Title: Formyl-CoA:oxalate CoA-transferase (frc), Mycolicibacterium smegmatis [A0QNT6]

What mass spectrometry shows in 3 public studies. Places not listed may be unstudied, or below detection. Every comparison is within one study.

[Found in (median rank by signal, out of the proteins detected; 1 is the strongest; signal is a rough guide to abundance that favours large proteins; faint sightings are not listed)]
cultured cells: no. 870 of 3400 (2 studies, 810 to 920)

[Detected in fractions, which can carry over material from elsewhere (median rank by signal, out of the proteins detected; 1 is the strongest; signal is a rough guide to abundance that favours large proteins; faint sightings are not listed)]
cultured cells, soluble fraction: no. 360 of 1600 (1 study)

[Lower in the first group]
heat shock 45 °C for 3 h vs 37 °C, wild type, in Mycolicibacterium smegmatis MC2 155 cultures grown in 7H9 medium: 2.9× (n=3)